## Pik3ca (Phosphatidylinositol 4,5-bisphosphate 3-kinase catalytic subunit alpha isoform) in Rattus norvegicus

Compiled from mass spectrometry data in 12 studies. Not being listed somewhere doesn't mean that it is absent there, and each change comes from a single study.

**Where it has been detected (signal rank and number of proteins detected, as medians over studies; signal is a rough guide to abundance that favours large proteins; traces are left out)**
  INS-1E cells	rank 1400 of 10000 (1 study)
  cultured neuronal cells	rank 1200 of 6300 (1 study)
  lateral septum	rank 1600 of 3800 (1 study)
  INS-1 832/13 cells	rank 1800 of 3200 (1 study)
  hippocampus	rank 3100 of 8500 (2 studies, 2500 to 3800)
  medial prefrontal cortex	rank 2400 of 4500 (1 study)
  frontal cortex	rank 3200 of 6700 (1 study)
  spinal cord	rank 3600 of 6000 (2 studies, 3000 to 4100)
  neurointermediate lobe of pituitary	rank 4800 of 7400 (2 studies, 4700 to 4900)

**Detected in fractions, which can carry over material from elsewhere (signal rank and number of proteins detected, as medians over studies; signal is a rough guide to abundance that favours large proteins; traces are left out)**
  INS-1E cells, cytoplasm	rank 580 of 6800 (1 study)

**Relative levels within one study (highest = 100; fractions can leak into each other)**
  fractions of INS-1E cells: cytoplasm 100, whole 27, nucleus 5, membranes 3

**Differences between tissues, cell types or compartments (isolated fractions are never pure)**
  Rattus norvegicus INS-1E cells | cytoplasm vs total lysate | 2.6x higher (n=3)
  Rattus norvegicus INS-1E cells | membrane fraction vs total lysate | 9.4x lower (n=3)
  Rattus norvegicus INS-1E cells | nucleus vs total lysate | 4.8x lower (n=3)